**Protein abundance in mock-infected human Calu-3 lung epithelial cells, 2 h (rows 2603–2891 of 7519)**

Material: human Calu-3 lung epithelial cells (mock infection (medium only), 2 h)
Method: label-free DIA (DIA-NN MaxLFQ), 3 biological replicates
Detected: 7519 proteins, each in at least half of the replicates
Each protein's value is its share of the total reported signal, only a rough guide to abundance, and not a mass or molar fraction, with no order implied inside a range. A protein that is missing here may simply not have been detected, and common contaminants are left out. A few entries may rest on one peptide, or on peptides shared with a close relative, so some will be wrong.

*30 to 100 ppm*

AAAS
AAGAB
ACSF3
ACSS2
ADD1
ADGRG1
ADNP
AFG2A
AHCTF1
AIDA
AKAP9
ALDH4A1
AMFR
APBA1
AQR
ARHGAP27
ARHGDIB
ARHGEF12
ARIH1
ARK2N
ARL2
ARMC10
ASCC2
ATAD1
ATL2
ATP2B1
ATP5IF1
ATP5PF
ATP6AP2
ATP6V1H
ATP9A
ATPAF1
BCAR1
BCL10
BRD3
C1orf198
C8orf33
CASC3
CCDC9
CD9
CDC73
CDCP1
CEBPZ
CHCHD6
CHERP
CHMP2B
CHRAC1
CHTOP
CIAO2A
CLCC1
CLIP1
CLPX
CNOT10
CNOT11
COA3
COMMD2
COX20
CPSF2
CPSF3
CRABP2
CREB1
CRK
CTBP1
CTBP2
CUL1
DBR1
DCDC2
DDX47
DNAJC19
DNAJC2
DNMT1
DNTTIP2
DYNLL1
EARS2
ECPAS
EEA1
EEFSEC
EGFR
EHBP1
EIF2D
EMC7
EMC8
EML3
EPHB6
ERBIN
ERGIC2
EXOC3
EXOC8
EXOSC10
FAM20B
FAR1
FASTKD2
FBXO22
FLAD1
FTO
GBE1
GEMIN5
GHDC
GID8
GIGYF2
GNPNAT1
GOLGA2
GOLGA3
GON7
GOPC
GPC1
GPR107
GRHPR
GTF3C5
HBS1L
HDHD3
HEPACAM2
HES2
HKDC1
HMBS
HOOK1
HSBP1
HTRA2
IFIT2
ILVBL
IMP4
IRF2BP1
ITPRID2
IWS1
KHDRBS3
KLC2
KMT2C
KRAS
L2HGDH
LARS2
LPCAT1
LRATD2
LRPAP1
MAD2L1
MAFF
MAP7D1
MAPK13
MFF
MGAT2
MIPEP
MLKL
MORF4L2
MRGBP
MRPL20
MRPL28
MRPL54
MRPS16
MRPS25
MT-ND1
MUC20
NAA25
NAGA
NAGLU
NARS2
NDRG3
NDUFA2
NELFA
NFATC2
NFYC
NLE1
NOSIP
NPC1
NPM3
NSA2
NT5C2
NT5DC3
NUBP1
NUP43
NUP54
OSBPL9
PATJ
PAXX
PCBD2
PCM1
PDCD11
PDCL3
PDHX
PDS5A
PDXP
PELP1
PFKFB2
PHIP
PHKB
PHLDA1
PLA2G4A
PLEKHA6
PNO1
POLE3
POLR1E
POLR1G
POLR2B
POLR2D
PPAT
PPIG
PPIL2
PPP1CC
PPP6C
PPP6R3
PQBP1
PRPS1
PSMG1
PTBP3
PTDSS1
PUM3
PUS7
PYCARD
QPCTL
QRICH1
RAB27A
RAB3GAP1
RABGGTA
RABL6
RBCK1
RBM12B
RBM42
RBX1
RCL1
RDH13
RFC2
RFT1
RHOG
RNF181
RNF40
RPS6KL1
RRP15
RTKN
S100A14
SAP30BP
SCAMP1
SCFD2
SCO2
SCYL2
SELENOF
SH3BGRL2
SHMT1
SLC12A7
SLC35A2
SLC35A4
SLIT1
SMC4
SNAP29
SNX18
SNX9
SOS2
SOX6
SPINT1
SPOCK2
SSU72
STK24
STK38
STXBP3
SUCO
TBC1D9B
TEX264
TGFB1
TGOLN2
THYN1
TIMM8A
TMEM214
TMEM30A
TNS3
TOM1
TP53I11
TPST1
TRIM16
TRIOBP
TRIP12
TRMT6
TSEN15
UBE2Q1
UBXN1
UQCC2
UQCRH
UTP18
UTP3
UTRN
VAMP8
VAV2
VPS36
VPS51
VPS53
VRK1
WDR18
WDR74
YIPF5
YLPM1
ZMYND8
ZNF326
ZNF598